**PA14_40260 (Bacterial Ig domain-containing protein), Pseudomonas aeruginosa**

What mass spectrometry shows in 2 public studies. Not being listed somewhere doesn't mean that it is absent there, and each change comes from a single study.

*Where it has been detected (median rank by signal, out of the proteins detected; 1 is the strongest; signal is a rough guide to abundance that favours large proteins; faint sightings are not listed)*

• cultured cells	rank 2900 of 4400 (1 study)

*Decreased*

• nutrient-replete growth vs 48 h nitrogen starvation [Pseudomonas aeruginosa UCBPP-PA14 cells in MOPS minimal medium]: 96× (n=4)
• 3 h vs 1 h of growth [Pseudomonas aeruginosa PA14 liquid cultures]: 4.6× (n=4)
• 6 h vs 1 h of growth [Pseudomonas aeruginosa PA14 liquid cultures]: 3.1× (n=4)
• 10 h vs 1 h of growth [Pseudomonas aeruginosa PA14 liquid cultures]: 3.2× (n=4)